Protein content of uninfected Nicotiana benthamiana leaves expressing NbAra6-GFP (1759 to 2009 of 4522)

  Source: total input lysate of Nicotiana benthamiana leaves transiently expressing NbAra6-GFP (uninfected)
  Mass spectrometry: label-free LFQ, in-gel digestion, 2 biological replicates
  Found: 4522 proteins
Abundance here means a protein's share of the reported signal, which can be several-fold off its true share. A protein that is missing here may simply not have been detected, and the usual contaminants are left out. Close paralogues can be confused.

rank,id,name,amount (ppm),detected_in
1759,NbE05066089.1,cellulose synthase-like protein E1 isoform X2 (XP_009793109.1),29,2/2
1760,NbE05063359.1,uncharacterized protein LOC104235495 (XP_009787585.1),29,2/2
1761,NbD041489.1,polyphenol oxidase (AEO00529.1),29,2/2
1762,NbD025229.1,"peptide deformylase 1A, chloroplastic (XP_009769212.1)",29,2/2
1763,NbD007133.1,"aconitate hydratase, cytoplasmic (XP_016507965.1)",29,2/2
1764,NbD026909.1,uncharacterized protein LOC107769601 (XP_016444315.1),29,2/2
1765,NbD037950.1,uncharacterized protein LOC107777315 (XP_016452792.1),29,2/2
1766,NbD041253.1,expansin-like A2 (XP_019244104.1),29,2/2
1767,NbD046136.1,dynamin-related protein 1E (XP_019260331.1),29,2/2
1768,NbD037217.1,"Partial, ATP-dependent Clp protease ATP-binding subunit ClpA homolog CD4B, chloroplastic-like isoform X1 (XP_019243403.1)",29,2/2
1769,NbD022455.1,60S ribosomal protein L27 (XP_019253294.1),29,2/2
1770,NbD019169.1,ABC transporter E family member 2 (XP_016501679.1),29,2/2
1771,NbE03057757.1,"proline--tRNA ligase, cytoplasmic-like (XP_016508213.1)",29,2/2
1772,NbE03062283.1,probable glutathione peroxidase 8 (XP_016474266.1),29,2/2
1773,NbD014784.1,"NADH dehydrogenase [ubiquinone] iron-sulfur protein 4, mitochondrial (XP_019230234.1)",28,2/2
1774,NbD001816.1,protein mago nashi homolog (XP_019223353.1),28,2/2
1775,NbD040895.1,"anthranilate phosphoribosyltransferase, chloroplastic-like (XP_016508564.1)",28,2/2
1776,NbD019786.1,uncharacterized protein LOC107803270 (XP_016482441.1),28,2/2
1777,NbD046900.1,"preprotein translocase subunit SCY1, chloroplastic-like (XP_016465293.1)",28,2/2
1778,NbD035676.1,aquaporin PIP2-1-like (XP_016462359.1),28,2/2
1779,NbD034376.1,"Partial, uncharacterized protein LOC104091364 (XP_009594988.1)",28,2/2
1780,NbD018316.1,"glycerol-3-phosphate acyltransferase, chloroplastic isoform X1 (XP_009608187.1)",28,2/2
1781,NbD035608.1,60S ribosomal protein L7a-2-like (XP_009771923.1),28,2/2
1782,NbD015248.1,plastidic glucose transporter 4 isoform X1 (XP_019262107.1),28,2/2
1783,NbD033988.1,"glyceraldehyde-3-phosphate dehydrogenase, cytosolic (XP_019247364.1)",28,2/2
1784,NbD012676.1,GTP-binding protein SAR1B-like (XP_019236005.1),28,2/2
1785,NbD018538.1,actin-71 (XP_019259046.1),28,2/2
1786,NbD002142.1,protein transport protein SEC31 homolog B isoform X1 (XP_019229903.1),28,2/2
1787,NbD031639.1,ras-related protein RABD1 (XP_019243129.1),28,2/2
1788,NbE05065912.1,"porphobilinogen deaminase, chloroplastic-like (XP_019240027.1)",28,2/2
1789,NbD027500.1,miraculin-like (XP_016492647.1),28,2/2
1790,NbD050696.1,"glutamyl-tRNA(Gln) amidotransferase subunit C, chloroplastic/mitochondrial-like (XP_019223429.1)",28,2/2
1791,NbD022036.1,26S proteasome non-ATPase regulatory subunit 6 homolog (XP_019255747.1),28,2/2
1792,NbD046227.1,elongation factor 1-gamma 2-like isoform X2 (XP_016509962.1),28,2/2
1793,NbD035195.1,"1,2-dihydroxy-3-keto-5-methylthiopentene dioxygenase 2 (XP_016511232.1)",28,2/2
1794,NbD033850.1,"phosphoribosylaminoimidazole-succinocarboxamide synthase, chloroplastic (XP_019236939.1)",28,2/2
1795,NbD016498.1,wound-inuduced protein kinase (BAC53771.1),28,2/2
1796,NbE03060786.1,uncharacterized protein LOC107779001 (XP_016454828.1),28,2/2
1797,NbE03060232.1,"stromal 70 kDa heat shock-related protein, chloroplastic (XP_016498345.1)",28,2/2
1798,NbD034184.1,"thioredoxin-like protein HCF164, chloroplastic (XP_016503898.1)",28,2/2
1799,NbD030434.1,signal recognition particle 9 kDa protein (XP_016470882.1),28,2/2
1800,NbE05068647.1,glycine-rich RNA-binding protein RZ1A-like (XP_019262243.1),27,2/2
1801,NbD038438.1,ras-related protein Rab7-like (XP_019244093.1),27,2/2
1802,NbD038998.1,AAA-ATPase At3g28580-like (XP_019247198.1),27,2/2
1803,NbD032435.1,"glyceraldehyde-3-phosphate dehydrogenase B, chloroplastic-like (XP_016441750.1)",27,2/2
1804,NbE03058193.1,eukaryotic initiation factor 4A-15 (XP_019248808.1),27,2/2
1805,NbD041277.1,protein PLANT CADMIUM RESISTANCE 2-like (XP_016491988.1),27,2/2
1806,NbD048783.1,probable carbohydrate esterase At4g34215 (XP_009803448.1),27,2/2
1807,NbD041529.1,26S proteasome non-ATPase regulatory subunit 11 homolog (XP_016485024.1),27,2/2
1808,NbD001025.1,60S acidic ribosomal protein P2A-like (XP_016477264.1),27,2/2
1809,NbD021087.1,40S ribosomal protein S4-like (XP_019261033.1),27,2/2
1810,NbE05066085.1,26S proteasome non-ATPase regulatory subunit 13 homolog B-like (XP_016486092.1),27,2/2
1811,NbD047687.1,tropinone reductase-like 3 (XP_019265292.1),27,2/2
1812,NbD050514.1,secoisolariciresinol dehydrogenase-like (XP_009768564.1),27,2/2
1813,NbE03055127.1,"asparagine--tRNA ligase, chloroplastic/mitochondrial-like (XP_016451300.1)",27,2/2
1814,NbE44072821.1,"ATP-dependent Clp protease ATP-binding subunit ClpA homolog CD4B, chloroplastic isoform X1 (XP_018624094.1)",27,2/2
1815,NbD009386.1,uncharacterized protein At4g28440 (XP_019257112.1),27,2/2
1816,NbE03058850.1,ribose-phosphate pyrophosphokinase 4 (XP_016438919.1),27,2/2
1817,NbD050662.1,"zeaxanthin epoxidase, chloroplastic-like (XP_016437945.1)",27,2/2
1818,NbD029220.1,40S ribosomal protein S26-3-like (XP_019236487.1),27,2/2
1819,NbD035861.1,T-complex protein 1 subunit eta (XP_016479946.1),27,2/2
1820,NbD040104.1,"acetyl-coenzyme A synthetase, chloroplastic/glyoxysomal-like isoform X1 (XP_019249094.1)",27,2/2
1821,NbD022039.1,ER membrane protein complex subunit 8/9 homolog (XP_019255744.1),27,2/2
1822,NbD038229.1,"probable plastid-lipid-associated protein 7, chloroplastic isoform X1 (XP_016474142.1)",27,2/2
1823,NbD046389.1,gamma-soluble NSF attachment protein (XP_019259025.1),27,2/2
1824,NbD052338.1,"uncharacterized protein At2g27730, mitochondrial-like (XP_019227332.1)",27,2/2
1825,NbD051021.1,"6-phosphogluconate dehydrogenase, decarboxylating 2, chloroplastic (XP_016452492.1)",27,2/2
1826,NbD030763.1,fasciclin-like arabinogalactan protein 8 (XP_009785088.1),27,2/2
1827,NbD003621.1,60S ribosomal protein L18-2-like (XP_019243667.1),27,2/2
1828,NbD051544.1,pyridoxal kinase (XP_009802818.1),27,2/2
1829,NbD034265.1,"ribulose-1,5 bisphosphate carboxylase/oxygenase large subunit N-methyltransferase, chloroplastic (XP_019234056.1)",27,2/2
1830,NbD047839.1,uncharacterized protein LOC104243986 (XP_009797576.1),27,2/2
1831,NbD044641.1,"pyruvate dehydrogenase E1 component subunit alpha-3, chloroplastic-like (XP_019249210.1)",27,2/2
1832,NbD030791.1,"calvin cycle protein CP12-1, chloroplastic-like (XP_019235066.1)",27,2/2
1833,NbD012468.1,uncharacterized protein LOC109243254 isoform X1 (XP_019265713.1),27,2/2
1834,NbD042178.1,peroxisomal (S)-2-hydroxy-acid oxidase (XP_019251654.1),26,2/2
1835,NbD018789.1,"carotene epsilon-monooxygenase, chloroplastic (XP_019259002.1)",26,2/2
1836,NbD003605.1,26S protease regulatory subunit 6A homolog (XP_019227878.1),26,2/2
1837,NbD002960.1,mitochondrial import inner membrane translocase subunit TIM14-1-like (XP_016485905.1),26,2/2
1838,NbD044168.1,protein translation factor SUI1 homolog (XP_019237049.1),26,2/2
1839,NbD000247.1,"pheophytinase, chloroplastic (XP_018631130.1)",26,2/2
1840,NbD007573.1,VAMP-like protein YKT61 (XP_019258785.1),26,2/2
1841,NbD000556.1,epidermis-specific secreted glycoprotein EP1-like (XP_016497862.1),26,2/2
1842,NbD046454.1,60S ribosomal protein L18-2 (XP_019236108.1),26,2/2
1843,NbE03056096.1,T-complex protein 1 subunit beta (XP_019236458.1),26,2/2
1844,NbD044031.1,60S ribosomal protein L13-1 (XP_019247317.1),26,2/2
1845,NbE03060095.1,2-hydroxyacyl-CoA lyase (XP_019266369.1),26,2/2
1846,NbD035774.1,peroxisomal acyl-coenzyme A oxidase 1-like (XP_016492544.1),26,2/2
1847,NbD024872.1,"threonine--tRNA ligase, chloroplastic/mitochondrial 2 (XP_019243527.1)",26,2/2
1848,NbD033587.1,protein argonaute 4-like (XP_019252085.1),26,2/2
1849,NbD030716.1,protein CREG1 isoform X1 (XP_019225277.1),26,2/2
1850,NbD051368.1,pleckstrin homology domain-containing protein 1-like (XP_016464492.1),26,2/2
1851,NbD019081.1,14-3-3 protein 7 (XP_009785724.1),26,2/2
1852,NbD034796.1,probable mitochondrial import inner membrane translocase subunit TIM21 (XP_019252274.1),26,2/2
1853,NbE03055683.1,ubiquitin carboxyl-terminal hydrolase 12-like isoform X1 (XP_016507900.1),26,2/2
1854,NbD021713.1,cathepsin B-like isoform X1 (XP_019228170.1),26,2/2
1855,NbE05065370.1,heat shock cognate protein 80 (XP_016494369.1),26,2/2
1856,NbE05065216.1,uncharacterized protein LOC109208604 isoform X2 (XP_019227276.1),26,1/2
1857,NbD046128.1,"acyl carrier protein 1, mitochondrial (XP_019260930.1)",26,2/2
1858,NbD019263.1,"50S ribosomal protein 6, chloroplastic (XP_019264537.1)",26,2/2
1859,NbD010382.1,phytoene desaturase (ABY25272.1),26,2/2
1860,NbD020579.1,heterogeneous nuclear ribonucleoprotein 1-like (XP_019257519.1),26,2/2
1861,NbD005070.1,uncharacterized protein LOC107820575 (XP_016502367.1),26,2/2
1862,NbD051914.1,mitochondrial import inner membrane translocase subunit TIM8 (XP_019262418.1),26,1/2
1863,NbD013967.1,T-complex protein 1 subunit gamma (XP_016449741.1),26,2/2
1864,NbD052374.1,methylenetetrahydrofolate reductase 2-like (XP_009770300.1),26,2/2
1865,NbD040200.1,"protein TRIGALACTOSYLDIACYLGLYCEROL 4, chloroplastic (XP_019245132.1)",26,2/2
1866,NbD009884.1,acid phosphatase 1-like (XP_016460231.1),26,2/2
1867,NbD001205.1,beta-galactosidase-like (XP_016493241.1),25,2/2
1868,NbD027728.1,"ketol-acid reductoisomerase, chloroplastic-like (XP_016502402.1)",25,2/2
1869,NbD035474.1,60S ribosomal protein L10a-1-like (XP_019231991.1),25,2/2
1870,NbD025242.1,"translocase of chloroplast 159, chloroplastic isoform X1 (XP_009781898.1)",25,2/2
1871,NbD038830.1,histone H2B-like (XP_019245582.1),25,2/2
1872,NbD020946.1,"probable plastid-lipid-associated protein 14, chloroplastic (XP_016501831.1)",25,1/2
1873,NbD002634.1,eukaryotic translation initiation factor 2 subunit beta-like (XP_016458348.1),25,2/2
1874,NbD049779.1,"fructose-1,6-bisphosphatase class 1-like (XP_016433716.1)",25,2/2
1875,NbD052385.1,"30S ribosomal protein S31, chloroplastic (XP_019228416.1)",25,2/2
1876,NbD052713.1,peroxisomal membrane protein 11D-like (XP_016448419.1),25,2/2
1877,NbD007674.1,NEDD8-conjugating enzyme Ubc12 (XP_019229001.1),25,2/2
1878,NbD048071.1,5-formyltetrahydrofolate cyclo-ligase-like protein COG0212 (XP_019267559.1),25,2/2
1879,NbD029781.1,,25,2/2
1880,NbD012001.1,26S protease regulatory subunit 8 homolog A (XP_019239799.1),25,2/2
1881,NbE03060041.1,"2-phytyl-1,4-beta-naphthoquinone methyltransferase, chloroplastic (XP_019247140.1)",25,2/2
1882,NbE44073377.1,tobamovirus multiplication protein 2A-like (XP_016505216.1),25,2/2
1883,NbD031137.1,eukaryotic translation initiation factor 3 subunit K (XP_019228490.1),25,2/2
1884,NbD023579.1,60S ribosomal protein L9-1-like (XP_019257367.1),25,2/2
1885,NbD005488.1,uncharacterized protein LOC107832338 (XP_016515650.1),25,2/2
1886,NbD023596.1,TOM1-like protein 2 (XP_016499137.1),25,2/2
1887,NbD006807.1,"aldehyde dehydrogenase family 2 member B4, mitochondrial-like isoform X1 (XP_019264496.1)",25,2/2
1888,NbE05066323.1,cathepsin B (ABF47216.1),25,2/2
1889,NbD039198.1,protein transport protein Sec61 subunit alpha-like (XP_019252391.1),25,2/2
1890,NbD047105.1,kirola-like (XP_016507761.1),25,2/2
1891,NbD050026.1,ras-related protein RABB1b isoform X1 (XP_019223660.1),25,2/2
1892,NbE03058115.1,tryptophan synthase beta chain 1 (XP_019259000.1),25,2/2
1893,NbE03059756.1,,25,2/2
1894,NbE44070210.1,"Partial, H/ACA ribonucleoprotein complex subunit 3-like protein (XP_016466254.1)",25,2/2
1895,NbD024953.1,40S ribosomal protein S6-like (XP_019230741.1),25,2/2
1896,NbD007967.1,uncharacterized protein LOC109225485 (XP_019245705.1),25,1/2
1897,NbD044011.1,uncharacterized protein LOC109237846 (XP_019259779.1),25,2/2
1898,NbD013368.1,transportin-1-like (XP_016472639.1),25,2/2
1899,NbD028153.1,V-type proton ATPase catalytic subunit A-like (XP_019259481.1),25,2/2
1900,NbE03058552.1,"histidinol dehydrogenase, chloroplastic isoform X1 (XP_018627282.1)",25,2/2
1901,NbD027908.1,cytochrome b-c1 complex subunit 9 (XP_019249426.1),25,2/2
1902,NbD030759.1,"probable inactive shikimate kinase like 2, chloroplastic (XP_019259378.1)",25,2/2
1903,NbD037253.1,"protein LOW PSII ACCUMULATION 1, chloroplastic-like (XP_016455569.1)",25,2/2
1904,NbD008810.1,"glyceraldehyde-3-phosphate dehydrogenase, cytosolic (XP_016510865.1)",25,1/2
1905,NbD039658.1,5-methyltetrahydropteroyltriglutamate--homocysteine methyltransferase-like (XP_019232886.1),24,2/2
1906,NbD022841.1,vacuolar protein sorting-associated protein 29-like (XP_019247893.1),24,2/2
1907,NbD027071.1,vesicle-associated membrane protein 727 (XP_016475100.1),24,2/2
1908,NbD002985.1,mitochondrial fission 1 protein A-like (XP_019257545.1),24,2/2
1909,NbD023416.1,phospholipase A2-alpha (XP_019235685.1),24,2/2
1910,NbD006474.1,"leucine--tRNA ligase, cytoplasmic-like (XP_016484910.1)",24,2/2
1911,NbE05068129.1,uncharacterized protein LOC109244411 isoform X2 (XP_019267040.1),24,2/2
1912,NbD022604.1,uncharacterized protein LOC104245598 (XP_009799518.1),24,2/2
1913,NbD049770.1,"probable ribosome-binding factor A, chloroplastic (XP_016440618.1)",24,2/2
1914,NbD027060.1,peroxidase 21-like (XP_016472853.1),24,2/2
1915,NbD009734.1,putative gamma-glutamylcyclotransferase At3g02910 (XP_016435824.1),24,2/2
1916,NbD007727.1,glycolipid transfer protein 1 (XP_019248289.1),24,2/2
1917,NbD022427.1,syntaxin-51-like isoform X1 (XP_016501505.1),24,2/2
1918,NbD040693.1,"Partial, uncharacterized protein LOC104210613 (XP_009757862.1)",24,2/2
1919,NbD001331.1,60S ribosomal protein L3-2-like (XP_016443425.1),24,2/2
1920,NbD050276.1,transmembrane protein DDB_G0273707/DDB_G0273361-like (XP_009622844.1),24,2/2
1921,NbD004476.1,"28 kDa ribonucleoprotein, chloroplastic (XP_019262668.1)",24,2/2
1922,NbD035949.1,"protein TIC 62, chloroplastic isoform X1 (XP_019254881.1)",24,2/2
1923,NbE05063504.1,alpha-aminoadipic semialdehyde synthase (XP_019224983.1),24,2/2
1924,NbD035082.1,ubiquitin domain-containing protein 1-like (XP_019252329.1),24,1/2
1925,NbD048170.1,ALY protein (CAG26902.1),24,2/2
1926,NbD000472.1,"4-hydroxy-tetrahydrodipicolinate synthase, chloroplastic (XP_019245672.1)",24,2/2
1927,NbD053101.1,omega-hydroxypalmitate O-feruloyl transferase-like (XP_016466985.1),24,2/2
1928,NbD023007.1,uncharacterized protein At2g34160-like (XP_019232790.1),24,2/2
1929,NbE05067404.1,uncharacterized protein LOC104217073 isoform X2 (XP_009765533.1),24,2/2
1930,NbE03058443.1,cysteine-rich repeat secretory protein 55-like (XP_016467850.1),24,2/2
1931,NbE44070825.1,uncharacterized protein LOC107771985 (XP_016446943.1),24,1/2
1932,NbE44072831.1,"fructose-1,6-bisphosphatase, cytosolic-like isoform X2 (XP_009762611.1)",24,2/2
1933,NbD020342.1,40S ribosomal protein S8 (XP_016502421.1),24,2/2
1934,NbD022932.1,"glutathione reductase, chloroplastic-like isoform X1 (XP_016452568.1)",24,2/2
1935,NbD044502.1,uncharacterized protein LOC104099586 (XP_018627435.1),24,2/2
1936,NbD024034.1,"argininosuccinate lyase, chloroplastic (XP_019260998.1)",24,2/2
1937,NbE05068512.1,2-isopropylmalate synthase B (XP_019233665.1),24,2/2
1938,NbD003354.1,phytochrome-associated serine/threonine-protein phosphatase 3 isoform X1 (XP_016489709.1),24,2/2
1939,NbE03057303.1,KH domain-containing protein At4g18375 (XP_009763945.1),24,2/2
1940,NbD023390.1,mitochondrial carnitine/acylcarnitine carrier-like protein (XP_016510280.1),24,2/2
1941,NbE05064544.1,RNA polymerase alpha subunit (plastid) (NP_054532.1),24,2/2
1942,NbD016957.1,26S proteasome non-ATPase regulatory subunit 12 homolog A-like (XP_016516015.1),24,2/2
1943,NbD012147.1,PITH domain-containing protein At3g04780 (XP_019257511.1),24,2/2
1944,NbD013921.1,coatomer subunit zeta-2-like (XP_016512070.1),24,2/2
1945,NbD020950.1,protein BOBBER 1-like (XP_016476427.1),24,2/2
1946,NbD045405.1,mitochondrial Rho GTPase 1-like (XP_016497458.1),24,2/2
1947,NbD023509.1,phospholipase D alpha 1-like isoform X1 (XP_019231781.1),24,2/2
1948,NbD016410.1,"glycine cleavage system H protein 2, mitochondrial-like (XP_016513406.1)",24,2/2
1949,NbD035602.1,eukaryotic translation initiation factor 2 subunit gamma-like (XP_016508174.1),24,2/2
1950,NbE05064543.1,"Partial, uncharacterized protein LOC109235942 (XP_019257731.1)",24,1/2
1951,NbD047541.1,"copper chaperone for superoxide dismutase, chloroplastic/cytosolic-like isoform X1 (XP_016479202.1)",23,2/2
1952,NbD051882.1,"trifunctional UDP-glucose 4,6-dehydratase/UDP-4-keto-6-deoxy-D-glucose 3,5-epimerase/UDP-4-keto-L-rhamnose-reductase RHM1-like (XP_016490924.1)",23,2/2
1953,NbD046865.1,transcription factor Pur-alpha 1-like isoform X2 (XP_016459528.1),23,2/2
1954,NbD045070.1,eukaryotic translation initiation factor 3 subunit L-like (XP_016448683.1),23,2/2
1955,NbD021131.1,small nuclear ribonucleoprotein SmD3b-like (XP_019246776.1),23,2/2
1956,NbD051726.1,glucose-6-phosphate dehydrogenase (BAK22408.1),23,2/2
1957,NbD002351.1,caffeic acid 3-O-methyltransferase (XP_016465165.1),23,2/2
1958,NbD028864.1,"biotin carboxyl carrier protein of acetyl-CoA carboxylase, chloroplastic-like isoform X1 (XP_019263398.1)",23,2/2
1959,NbE03061400.1,serine/arginine-rich splicing factor RSZ22A (XP_019224808.1),23,2/2
1960,NbD045078.1,uncharacterized protein LOC107790078 (XP_016467463.1),23,2/2
1961,NbD020163.1,ATPase GET3-like (XP_019260057.1),23,2/2
1962,NbD001253.1,mitochondrial import receptor subunit TOM20-like (XP_019226716.1),23,2/2
1963,NbD052166.1,actin-depolymerizing factor 1 (XP_019250542.1),23,2/2
1964,NbD022250.1,galactokinase (XP_019226538.1),23,2/2
1965,NbD032832.1,PLAT domain-containing protein 3-like (XP_019246246.1),23,2/2
1966,NbD023315.1,"probable plastid-lipid-associated protein 8, chloroplastic (XP_019254818.1)",23,2/2
1967,NbD042788.1,"outer envelope protein 64, chloroplastic (XP_019224520.1)",23,2/2
1968,NbD027245.1,peroxisomal membrane protein 11C (XP_019243249.1),23,2/2
1969,NbD004416.1,peptidyl-prolyl cis-trans isomerase CYP19-3-like (XP_009623610.1),23,2/2
1970,NbD042358.1,uncharacterized oxidoreductase At4g09670-like (XP_019245375.1),23,2/2
1971,NbD019642.1,"31 kDa ribonucleoprotein, chloroplastic (XP_016444405.1)",23,2/2
1972,NbD027025.1,mitochondrial adenine nucleotide transporter ADNT1-like (XP_009617594.1),23,2/2
1973,NbE03061905.1,homoserine kinase-like (XP_016491332.1),23,2/2
1974,NbD025161.1,5-methyltetrahydropteroyltriglutamate--homocysteine methyltransferase (XP_009791487.1),23,2/2
1975,NbD019446.1,ubiquitin-fold modifier-conjugating enzyme 1 (XP_019254365.1),23,2/2
1976,NbD051716.1,diacylglycerol kinase 7-like isoform X1 (XP_009770868.1),23,2/2
1977,NbD029434.1,hydroxyphenylpyruvate reductase-like (XP_019244102.1),23,2/2
1978,NbD015749.1,"dynein light chain 1, cytoplasmic-like (XP_016490563.1)",23,2/2
1979,NbD001367.1,guanine nucleotide-binding protein subunit beta-like protein (XP_009780116.1),23,2/2
1980,NbD035640.1,thioredoxin-like protein CXXS1 (XP_016497677.1),23,2/2
1981,NbD044523.1,vacuolar protein sorting-associated protein 2 homolog 1-like (XP_016515260.1),23,2/2
1982,NbE05064533.1,binding partner of ACD11 1-like (XP_016504333.1),23,2/2
1983,NbD000955.1,nascent polypeptide-associated complex subunit alpha-like protein 1 isoform X1 (XP_019251510.1),23,2/2
1984,NbE03056555.1,"RNA-binding protein CP33, chloroplastic (XP_019253668.1)",23,2/2
1985,NbD017355.1,glucose-6-phosphate dehydrogenase (BAK22407.1),23,2/2
1986,NbD038602.1,"L-ascorbate peroxidase 2, cytosolic (XP_009620318.1)",23,2/2
1987,NbD025866.1,uncharacterized protein LOC104104985 isoform X1 (XP_009611505.1),23,2/2
1988,NbE03060530.1,"33 kDa ribonucleoprotein, chloroplastic-like (XP_016443475.1)",23,2/2
1989,NbD033387.1,DEAD-box ATP-dependent RNA helicase 37-like (XP_019243106.1),23,2/2
1990,NbD024902.1,uncharacterized protein LOC107773755 (XP_016448667.1),23,2/2
1991,NbD047160.1,ADP-ribosylation factor-like protein 8A (XP_016490012.1),23,2/2
1992,NbD052720.1,probable quinone oxidoreductase isoform X1 (XP_009612755.1),23,2/2
1993,NbD052601.1,alpha-glucosidase (XP_019239833.1),23,2/2
1994,NbD028601.1,ER membrane protein complex subunit 7 homolog (XP_016472277.1),23,2/2
1995,NbE44069892.1,protein LURP-one-related 10-like (XP_009789207.1),23,2/2
1996,NbD040046.1,"dnaJ homolog 1, mitochondrial-like (XP_009783909.1)",23,2/2
1997,NbE03061657.1,protein ASPARTIC PROTEASE IN GUARD CELL 1-like (XP_009762361.1),22,2/2
1998,NbD028482.1,uncharacterized protein LOC107805719 (XP_016485275.1),22,2/2
1999,NbD025536.1,ran-binding protein 1 homolog b-like (XP_016515253.1),22,2/2
2000,NbD018225.1,"omega-amidase,chloroplastic-like isoform X1 (XP_009796352.1)",22,2/2
2001,NbD022809.1,"3-ketoacyl-CoA thiolase 2, peroxisomal-like (XP_009629663.1)",22,2/2
2002,NbD045868.1,eukarytic translation initiation factor (AHA36685.1),22,2/2
2003,NbD051419.1,eukaryotic translation initiation factor 5A-1/2 (XP_016480384.1),22,2/2
2004,NbD027596.1,pre-mRNA cleavage factor Im 25 kDa subunit 2-like (XP_019236395.1),22,2/2
2005,NbD032830.1,lipoxygenase homology domain-containing protein 1-like (XP_016506899.1),22,2/2
2006,NbD025155.1,NADH--cytochrome b5 reductase 1-like isoform X1 (XP_016474791.1),22,2/2
2007,NbE05064389.1,"NAD-dependent malic enzyme 62 kDa isoform, mitochondrial (XP_019250038.1)",22,2/2
2008,NbD006520.1,uncharacterized protein LOC107819040 (XP_016500603.1),22,2/2
2009,NbD027742.1,"gamma carbonic anhydrase 1, mitochondrial-like (XP_019241782.1)",22,2/2